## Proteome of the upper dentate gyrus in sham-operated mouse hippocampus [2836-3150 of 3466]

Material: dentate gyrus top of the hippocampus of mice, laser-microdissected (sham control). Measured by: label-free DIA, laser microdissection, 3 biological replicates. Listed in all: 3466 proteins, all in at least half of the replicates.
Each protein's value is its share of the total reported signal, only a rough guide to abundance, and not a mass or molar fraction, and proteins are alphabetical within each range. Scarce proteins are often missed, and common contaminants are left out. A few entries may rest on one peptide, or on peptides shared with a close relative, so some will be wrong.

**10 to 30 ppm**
• Abcf3 (ATP-binding cassette sub-family F member 3) [Q8K268]
• Abraxas2 (BRISC complex subunit Abraxas 2) [Q3TCJ1]
• Acp2 (Lysosomal acid phosphatase) [P24638]
• Acp6 (Lysophosphatidic acid phosphatase type 6) [Q8BP40]
• Acsl1 (Long-chain-fatty-acid--CoA ligase 1) [P41216]
• Acss2 (Acetyl-coenzyme A synthetase, cytoplasmic) [Q9QXG4]
• Aifm3 (Apoptosis-inducing factor 3) [Q3TY86]
• Aimp2 (Aminoacyl tRNA synthase complex-interacting multifunctional protein 2) [Q8R010]
• Als2 (Alsin) [Q920R0]
• Amt (Aminomethyltransferase, mitochondrial) [Q8CFA2]
• Ank1 (Ankyrin-1) [Q02357]
• Ankfy1 (Rabankyrin-5) [Q810B6]
• Anxa2 (Annexin A2) [P07356]
• Arfgef2 (Brefeldin A-inhibited guanine nucleotide-exchange protein 2) [A2A5R2]
• Arhgap23 (Rho GTPase-activating protein 23) [Q69ZH9]
• Arhgap26 (Rho GTPase-activating protein 26) [Q6ZQ82]
• Arhgef28 (Rho guanine nucleotide exchange factor 28) [P97433]
• Arsa (Arylsulfatase A) [P50428]
• Aspa (Aspartoacylase) [Q8R3P0]
• Atg16l1 (Autophagy-related protein 16-1) [Q8C0J2]
• Atg9a (Autophagy-related protein 9A) [Q68FE2]
• Atp5mg (ATP synthase F(0) complex subunit g, mitochondrial) [Q9CPQ8]
• Bcam (Basal cell adhesion molecule) [Q9R069]
• Bckdk (Branched-chain alpha-ketoacid dehydrogenase kinase) [O55028]
• Bcl11a (BCL11 transcription factor A) [Q9QYE3]
• Bud31 (Protein BUD31 homolog) [Q6PGH1]
• Bzw2 (eIF5-mimic protein 1) [Q91VK1]
• Ca14 (Carbonic anhydrase 14) [Q9WVT6]
• Ca4 (Carbonic anhydrase 4) [Q64444]
• Camsap2 (Calmodulin-regulated spectrin-associated protein 2) [Q8C1B1]
• Cbx5 (Chromobox protein homolog 5) [Q61686]
• Cc2d1a (Coiled-coil and C2 domain-containing protein 1A) [Q8K1A6]
• Ccdc85a (Coiled-coil domain-containing protein 85A) [Q5SP85]
• Ccm2 (Cerebral cavernous malformations protein 2 homolog) [Q8K2Y9]
• Cd47 (Leukocyte surface antigen CD47) [Q61735]
• Cdc16 (Cell division cycle protein 16 homolog) [Q8R349]
• Cdh10 (Cadherin-10) [P70408]
• Cdk16 (Cyclin-dependent kinase 16) [Q04735]
• Cdkl5 (Cyclin-dependent kinase-like 5) [Q3UTQ8]
• Cdkn1b (Cyclin-dependent kinase inhibitor 1B) [P46414]
• Cdkn2aip (CDKN2A-interacting protein) [Q8BI72]
• Chl1 (Neural cell adhesion molecule L1-like protein) [P70232]
• Ckap4 (Cytoskeleton-associated protein 4) [Q8BMK4]
• Clptm1 (Putative lipid scramblase CLPTM1) [Q8VBZ3]
• Cnnm1 (Metal transporter CNNM1) [Q0GA42]
• Coro2a (Coronin-2A) [Q8C0P5]
• Cp (Ceruloplasmin) [Q61147]
• Cpne7 (Copine-7) [Q0VE82]
• Cpsf1 (Cleavage and polyadenylation specificity factor subunit 1) [Q9EPU4]
• Cryab (Alpha-crystallin B chain) [P23927]
• Cstf2 (Cleavage stimulation factor subunit 2) [Q8BIQ5]
• Daam1 (Disheveled-associated activator of morphogenesis 1) [Q8BPM0]
• Dhrs4 (Dehydrogenase/reductase SDR family member 4) [Q99LB2]
• Dhx30 (ATP-dependent RNA helicase DHX30) [Q99PU8]
• Dis3l2 (DIS3-like exonuclease 2) [Q8CI75]
• Dmwd (Dystrophia myotonica WD repeat-containing protein) [Q08274]
• Dock11 (Dedicator of cytokinesis protein 11) [A2AF47]
• Drg1 (Developmentally-regulated GTP-binding protein 1) [P32233]
• Efr3a (Protein EFR3 homolog A) [Q8BG67]
• Elavl2 (ELAV-like protein 2) [Q60899]
• Elp5 (Elongator complex protein 5) [Q99L85]
• Eml2 (Echinoderm microtubule-associated protein-like 2) [Q7TNG5]
• Ensa (Alpha-endosulfine) [P60840]
• Erg28 (Ergosterol biosynthetic protein 28 homolog) [Q9ERY9]
• Fam171b (Protein FAM171B) [Q14CH0]
• Fam210b (Protein FAM210B, mitochondrial) [Q9D8B6]
• Fam234b (Protein FAM234B) [Q8BYI8]
• Fbxl15 (F-box/LRR-repeat protein 15) [Q91W61]
• Fdps (Farnesyl pyrophosphate synthase) [Q920E5]
• Fnta (Protein farnesyltransferase/geranylgeranyltransferase type-1 subunit alpha) [Q61239]
• Galnt17 (Polypeptide N-acetylgalactosaminyltransferase 17) [Q7TT15]
• Gatc (Glutamyl-tRNA(Gln) amidotransferase subunit C, mitochondrial) [Q8CBY0]
• Gdpd1 (Lysophospholipase D GDPD1) [Q9CRY7]
• Ggact (Gamma-glutamylaminecyclotransferase) [Q923B0]
• Gmpr2 (GMP reductase 2) [Q99L27]
• Gpsm1 (G-protein-signaling modulator 1) [Q6IR34]
• Grk6 (G protein-coupled receptor kinase 6) [O70293]
• Grm4 (Metabotropic glutamate receptor 4) [Q68EF4]
• Hace1 (E3 ubiquitin-protein ligase HACE1) [Q3U0D9]
• Hapln2 (Hyaluronan and proteoglycan link protein 2) [Q9ESM3]
• Hapln3 (Hyaluronan and proteoglycan link protein 3) [Q80WM5]
• Hid1 (Protein HID1) [Q8R1F6]
• Hook3 (Protein Hook homolog 3) [Q8BUK6]
• Hsd17b11 (Estradiol 17-beta-dehydrogenase 11) [Q9EQ06]
• Ide (Insulin-degrading enzyme) [Q9JHR7]
• Igbp1 (Immunoglobulin-binding protein 1) [Q61249]
• Inpp5f (Phosphatidylinositide phosphatase SAC2) [Q8CDA1]
• Itgb1 (Integrin beta-1) [P09055]
• Jph4 (Junctophilin-4) [Q80WT0]
• Ktn1 (Kinectin) [Q61595]
• L2hgdh (L-2-hydroxyglutarate dehydrogenase, mitochondrial) [Q91YP0]
• Lama5 (Laminin subunit alpha-5) [Q61001]
• Lgi2 (Leucine-rich repeat LGI family member 2) [Q8K4Z0]
• Limd2 (LIM domain-containing protein 2) [Q8BGB5]
• Lnpep (Leucyl-cystinyl aminopeptidase) [Q8C129]
• Lpcat1 (Lysophosphatidylcholine acyltransferase 1) [Q3TFD2]
• Lrrc20 (Leucine-rich repeat-containing protein 20) [Q8CI70]
• Lrrc8a (Volume-regulated anion channel subunit LRRC8A) [Q80WG5]
• Macrod2 (ADP-ribose glycohydrolase MACROD2) [Q3UYG8]
• Maged1 (Melanoma-associated antigen D1) [Q9QYH6]
• Map2k7 (Dual specificity mitogen-activated protein kinase kinase 7) [Q8CE90]
• Map7d2 (MAP7 domain-containing protein 2) [A2AG50]
• Mapk1ip1l (MAPK-interacting and spindle-stabilizing protein-like) [Q8BH93]
• Mapk8ip3 (C-Jun-amino-terminal kinase-interacting protein 3) [Q9ESN9]
• Mark4 (MAP/microtubule affinity-regulating kinase 4) [Q8CIP4]
• Mcrip1 (Mapk-regulated corepressor-interacting protein 1) [Q3UGS4]
• Micos10 (MICOS complex subunit Mic10) [Q7TNS2]
• Mlec (Malectin) [Q6ZQI3]
• Mmaa (Methylmalonic aciduria type A homolog, mitochondrial) [Q8C7H1]
• Mms19 (MMS19 nucleotide excision repair protein homolog) [Q9D071]
• Mmut (Methylmalonyl-CoA mutase, mitochondrial) [P16332]
• Mogs (Mannosyl-oligosaccharide glucosidase) [Q80UM7]
• Mon2 (Protein MON2 homolog) [Q80TL7]
• Mpdz (Multiple PDZ domain protein) [Q8VBX6]
• Mrpl11 (Large ribosomal subunit protein uL11m) [Q9CQF0]
• Mrpl41 (Large ribosomal subunit protein mL41) [Q9CQN7]
• Mrpl54 (Large ribosomal subunit protein mL54) [Q9CPW3]
• Mrps11 (Small ribosomal subunit protein uS11m) [Q9DCA2]
• Mrps35 (Small ribosomal subunit protein mS35) [Q8BJZ4]
• Mtap (S-methyl-5'-thioadenosine phosphorylase) [Q9CQ65]
• Mtmr12 (Myotubularin-related protein 12) [Q80TA6]
• Mtss2 (Protein MTSS 2) [Q6P9S0]
• Mybbp1a (Myb-binding protein 1A) [Q7TPV4]
• Mycbp2 (E3 ubiquitin-protein ligase MYCBP2) [Q7TPH6]
• Naprt (Nicotinate phosphoribosyltransferase) [Q8CC86]
• Ndufaf7 (Protein arginine methyltransferase NDUFAF7, mitochondrial) [Q9CWG8]
• Ndufs5 (NADH dehydrogenase [ubiquinone] iron-sulfur protein 5) [Q99LY9]
• Nemf (Ribosome quality control complex subunit NEMF) [Q8CCP0]
• Nid2 (Nidogen-2) [O88322]
• Nmt2 (Glycylpeptide N-tetradecanoyltransferase 2) [O70311]
• Nrp1 (Neuropilin-1) [P97333]
• Nudcd1 (NudC domain-containing protein 1) [Q6PIP5]
• Nudt16l1 (Tudor-interacting repair regulator protein) [Q8VHN8]
• Nudt5 (ADP-sugar pyrophosphatase) [Q9JKX6]
• Nudt9 (ADP-ribose pyrophosphatase, mitochondrial) [Q8BVU5]
• Numa1 (Nuclear mitotic apparatus protein 1) [E9Q7G0]
• Nup107 (Nuclear pore complex protein Nup107) [Q8BH74]
• Osbp2 (Oxysterol-binding protein 2) [Q5QNQ6]
• Pbdc1 (Protein PBDC1) [Q9D0B6]
• Pcif1 (mRNA (2'-O-methyladenosine-N(6)-)-methyltransferase) [P59114]
• Pde4d (3',5'-cyclic-AMP phosphodiesterase 4D) [Q01063]
• Pdpk1 (3-phosphoinositide-dependent protein kinase 1) [Q9Z2A0]
• Pfdn5 (Prefoldin subunit 5) [Q9WU28]
• Pik3r1 (Phosphatidylinositol 3-kinase regulatory subunit alpha) [P26450]
• Pkn1 (Serine/threonine-protein kinase N1) [P70268]
• Pla2g15 (Lysosomal phospholipase A and acyltransferase) [Q8VEB4]
• Plrg1 (Pleiotropic regulator 1) [Q922V4]
• Poldip2 (Polymerase delta-interacting protein 2) [Q91VA6]
• Polr2i (DNA-directed RNA polymerase II subunit RPB9) [P60898]
• Ppm1g (Protein phosphatase 1G) [Q61074]
• Ppp1r12c (Protein phosphatase 1 regulatory subunit 12C) [Q3UMT1]
• Ppt1 (Palmitoyl-protein thioesterase 1) [O88531]
• Prpsap1 (Phosphoribosyl pyrophosphate synthase-associated protein 1) [Q9D0M1]
• Prss48 (Serine protease 48) [Q14B25]
• Psme3 (Proteasome activator complex subunit 3) [P61290]
• Ptbp3 (Polypyrimidine tract-binding protein 3) [Q8BHD7]
• Ptcd3 (Small ribosomal subunit protein mS39) [Q14C51]
• Ptprf (Receptor-type tyrosine-protein phosphatase F) [A2A8L5]
• Purg (Purine-rich element-binding protein gamma) [Q8R4E6]
• Q9CYS6 (Uncharacterized protein C2orf72 homolog)
• Rab11fip2 (Rab11 family-interacting protein 2) [G3XA57]
• Rab11fip5 (Rab11 family-interacting protein 5) [Q8R361]
• Rab1b (Ras-related protein Rab-1B) [Q9D1G1]
• Rae1 (mRNA export factor) [Q8C570]
• Ranbp2 (E3 SUMO-protein ligase RanBP2) [Q9ERU9]
• Ranbp3 (Ran-binding protein 3) [Q9CT10]
• Rap1b (Ras-related protein Rap-1b) [Q99JI6]
• Rap2c (Ras-related protein Rap-2c) [Q8BU31]
• Rasgrp1 (RAS guanyl-releasing protein 1) [Q9Z1S3]
• Rbp1 (Retinol-binding protein 1) [Q00915]
• Rmnd1 (Required for meiotic nuclear division protein 1 homolog) [Q8CI78]
• Robo1 (Roundabout homolog 1) [O89026]
• Rras2 (Ras-related protein R-Ras2) [P62071]
• Rundc3a (RUN domain-containing protein 3A) [O08576]
• S1pr1 (Sphingosine 1-phosphate receptor 1) [O08530]
• Scarb2 (Lysosome membrane protein 2) [O35114]
• Scfd1 (Sec1 family domain-containing protein 1) [Q8BRF7]
• Sco2 (Protein SCO2 homolog, mitochondrial) [Q8VCL2]
• Scyl2 (SCY1-like protein 2) [Q8CFE4]
• Sec62 (Translocation protein SEC62) [Q8BU14]
• Serpina3k (Serine protease inhibitor A3K) [P07759]
• Setd3 (Actin-histidine N-methyltransferase) [Q91WC0]
• Sgsm1 (Small G protein signaling modulator 1) [Q8BPQ7]
• Skic8 (Superkiller complex protein 8) [Q9ERF3]
• Slc20a2 (Sodium-dependent phosphate transporter 2) [Q80UP8]
• Slc39a10 (Zinc transporter ZIP10) [Q6P5F6]
• Slc44a1 (Choline transporter-like protein 1) [Q6X893]
• Slc4a7 (Sodium bicarbonate cotransporter 3) [Q8BTY2]
• Slc9a7 (Sodium/hydrogen exchanger 7) [Q8BLV3]
• Slitrk1 (SLIT and NTRK-like protein 1) [Q810C1]
• Smarcd1 (SWI/SNF-related matrix-associated actin-dependent regulator of chromatin subfamily D member 1) [Q61466]
• Spg7 (Mitochondrial inner membrane m-AAA protease component paraplegin) [Q3ULF4]
• Sqor (Sulfide:quinone oxidoreductase, mitochondrial) [Q9R112]
• Ss18 (Protein SSXT) [Q62280]
• Ss18l1 (Calcium-responsive transactivator) [Q8BW22]
• Sst (Somatostatin) [P60041]
• Stim1 (Stromal interaction molecule 1) [P70302]
• Stmn3 (Stathmin-3) [O70166]
• Svop (Synaptic vesicle 2-related protein) [Q8BFT9]
• Tafa2 (Chemokine-like protein TAFA-2) [Q7TPG7]
• Tbck (TBC domain-containing protein kinase-like protein) [Q8BM85]
• Tbl2 (Transducin beta-like protein 2) [Q9R099]
• Tenm3 (Teneurin-3) [Q9WTS6]
• Thbs4 (Thrombospondin-4) [Q9Z1T2]
• Thoc6 (THO complex subunit 6 homolog) [Q5U4D9]
• Tiam1 (Rho guanine nucleotide exchange factor TIAM1) [Q60610]
• Tkfc (Triokinase/FMN cyclase) [Q8VC30]
• Tmem245 (Transmembrane protein 245) [B1AZA5]
• Tnfrsf21 (Tumor necrosis factor receptor superfamily member 21) [Q9EPU5]
• Tomm40 (Mitochondrial import receptor subunit TOM40 homolog) [Q9QYA2]
• Tra2b (Transformer-2 protein homolog beta) [P62996]
• Trappc12 (Trafficking protein particle complex subunit 12) [Q8K2L8]
• Ttc1 (Tetratricopeptide repeat protein 1) [Q91Z38]
• Ttc19 (Tetratricopeptide repeat protein 19, mitochondrial) [Q8CC21]
• Ttc38 (Tetratricopeptide repeat protein 38) [A3KMP2]
• Ttl (Tubulin--tyrosine ligase) [P38585]
• Ttyh3 (Protein tweety homolog 3) [Q6P5F7]
• Tubgcp3 (Gamma-tubulin complex component 3) [P58854]
• Tusc3 (Dolichyl-diphosphooligosaccharide--protein glycosyltransferase subunit TUSC3) [Q8BTV1]
• Txnrd2 (Thioredoxin reductase 2, mitochondrial) [Q9JLT4]
• U2surp (U2 snRNP-associated SURP motif-containing protein) [Q6NV83]
• Uba6 (Ubiquitin-like modifier-activating enzyme 6) [Q8C7R4]
• Ubap2l (Ubiquitin-associated protein 2-like) [Q80X50]
• Ube2f (NEDD8-conjugating enzyme UBE2F) [Q9CY34]
• Ubxn7 (UBX domain-containing protein 7) [Q6P5G6]
• Ufsp2 (Ufm1-specific protease 2) [Q99K23]
• Unc80 (Protein unc-80 homolog) [Q8BLN6]
• Upf2 (Regulator of nonsense transcripts 2) [A2AT37]
• Urod (Uroporphyrinogen decarboxylase) [P70697]
• Uvrag (UV radiation resistance-associated protein) [Q8K245]
• Vps16 (Vacuolar protein sorting-associated protein 16 homolog) [Q920Q4]
• Vps33b (Vacuolar protein sorting-associated protein 33B) [P59016]
• Vps35l (VPS35 endosomal protein-sorting factor-like) [Q8BWQ6]
• Wbp11 (WW domain-binding protein 11) [Q923D5]
• Wdr44 (WD repeat-containing protein 44) [Q6NVE8]
• Wnk2 (Serine/threonine-protein kinase WNK2) [Q3UH66]
• Xpo5 (Exportin-5) [Q924C1]
• Yy1 (Transcriptional repressor protein YY1) [Q00899]
• Zer1 (Protein zer-1 homolog) [Q80ZJ6]
• Zfand2b (AN1-type zinc finger protein 2B) [Q91X58]
• Znf428 (Zinc finger protein 428) [Q8C1M2]

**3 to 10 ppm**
• Abcd3 (ATP-binding cassette sub-family D member 3) [P55096]
• Acbd5 (Acyl-CoA-binding domain-containing protein 5) [Q5XG73]
• Agpat4 (1-acyl-sn-glycerol-3-phosphate acyltransferase delta) [Q8K4X7]
• Ahi1 (Jouberin) [Q8K3E5]
• Aip (AH receptor-interacting protein) [O08915]
• Apbb1 (Amyloid beta precursor protein binding family B member 1) [Q9QXJ1]
• Armcx3 (Armadillo repeat-containing X-linked protein 3) [Q8BHS6]
• Atp6ap2 (Renin receptor) [Q9CYN9]
• Bag4 (BAG family molecular chaperone regulator 4) [Q8CI61]
• Cav1 (Caveolin-1) [P49817]
• Cfap20 (Cilia- and flagella-associated protein 20) [Q8BTU1]
• Chmp1b1 (Charged multivesicular body protein 1B1) [Q99LU0]
• Ciapin1 (Anamorsin) [Q8WTY4]
• Clstn1 (Calsyntenin-1) [Q9EPL2]
• Cspg4 (Chondroitin sulfate proteoglycan 4) [Q8VHY0]
• Cwc15 (Spliceosome-associated protein CWC15 homolog) [Q9JHS9]
• Dcaf8 (DDB1- and CUL4-associated factor 8) [Q8N7N5]
• Dnajb5 (DnaJ homolog subfamily B member 5) [O89114]
• Dpp8 (Dipeptidyl peptidase 8) [Q80YA7]
• Edc3 (Enhancer of mRNA-decapping protein 3) [Q8K2D3]
• Emc4 (ER membrane protein complex subunit 4) [Q9CZX9]
• Emd (Emerin) [O08579]
• Gabra4 (Gamma-aminobutyric acid receptor subunit alpha-4) [Q9D6F4]
• Gcn1 (Stalled ribosome sensor GCN1) [E9PVA8]
• Hmgn2 (Non-histone chromosomal protein HMG-17) [P09602]
• Igsf11 (Immunoglobulin superfamily member 11) [P0C673]
• Itgb2 (Integrin beta-2) [P11835]
• Kifc2 (Kinesin-like protein KIFC2) [O08672]
• Lsm7 (U6 snRNA-associated Sm-like protein LSm7) [Q9CQQ8]
• Lzic (Protein LZIC) [Q8K3C3]
• Lzts3 (Leucine zipper putative tumor suppressor 3) [A2AHG0]
• Matn4 (Matrilin-4) [O89029]
• Mcat (Malonyl-CoA-acyl carrier protein transacylase, mitochondrial) [Q8R3F5]
• Mcf2l (Guanine nucleotide exchange factor DBS) [Q64096]
• Mrpl13 (Large ribosomal subunit protein uL13m) [Q9D1P0]
• Mrpl49 (Large ribosomal subunit protein mL49) [Q9CQ40]
• Mrps15 (Small ribosomal subunit protein uS15m) [Q9DC71]
• Naga (Alpha-N-acetylgalactosaminidase) [Q9QWR8]
• Nat8l (N-acetylaspartate synthetase) [Q3UGX3]
• Nell2 (Protein kinase C-binding protein NELL2) [Q61220]
• Pals1 (Protein PALS1) [Q9JLB2]
• Pdcl (Phosducin-like protein) [Q9DBX2]
• Pelp1 (Proline-, glutamic acid- and leucine-rich protein 1) [Q9DBD5]
• Pick1 (PRKCA-binding protein) [Q62083]
• Plekha1 (Pleckstrin homology domain-containing family A member 1) [Q8BUL6]
• Pmm2 (Phosphomannomutase 2) [Q9Z2M7]
• Pom121 (Nuclear envelope pore membrane protein POM 121) [Q8K3Z9]
• Ppm1b (Protein phosphatase 1B) [P36993]
• Ptprn2 (Receptor-type tyrosine-protein phosphatase N2) [P80560]
• Ranbp9 (Ran-binding protein 9) [P69566]
• Sdr39u1 (Epimerase family protein SDR39U1) [Q5M8N4]
• Sec24a (Protein transport protein Sec24A) [Q3U2P1]
• Sel1l (Protein sel-1 homolog 1) [Q9Z2G6]
• Slitrk2 (SLIT and NTRK-like protein 2) [Q810C0]
• Smchd1 (Structural maintenance of chromosomes flexible hinge domain-containing protein 1) [Q6P5D8]
• Tbc1d13 (TBC1 domain family member 13) [Q8R3D1]
• Tenm2 (Teneurin-2) [Q9WTS5]
• Tjp2 (Tight junction protein 2) [Q9Z0U1]
• Tmem121b (Transmembrane protein 121B) [Q99MX7]
• Tmem43 (Transmembrane protein 43) [Q9DBS1]
• Tmem63b (Mechanosensitive cation channel TMEM63B) [Q3TWI9]
• Tnpo1 (Transportin-1) [Q8BFY9]
• Tph2 (Tryptophan 5-hydroxylase 2) [Q8CGV2]
• Tpmt (Thiopurine S-methyltransferase) [O55060]
• Tsc2 (Tuberin) [Q61037]
• Tsc22d1 (TSC22 domain family protein 1) [P62500]
• Tssc4 (U5 small nuclear ribonucleoprotein TSSC4) [Q9JHE7]
• Uck1 (Uridine-cytidine kinase 1) [P52623]
• Usp10 (Ubiquitin carboxyl-terminal hydrolase 10) [P52479]
• Usp8 (Ubiquitin carboxyl-terminal hydrolase 8) [Q80U87]
• Vac14 (Protein VAC14 homolog) [Q80WQ2]
• Vps13a (Intermembrane lipid transfer protein VPS13A) [Q5H8C4]
• Washc5 (WASH complex subunit 5) [Q8C2E7]
• Zzef1 (Zinc finger ZZ-type and EF-hand domain-containing protein 1) [Q5SSH7]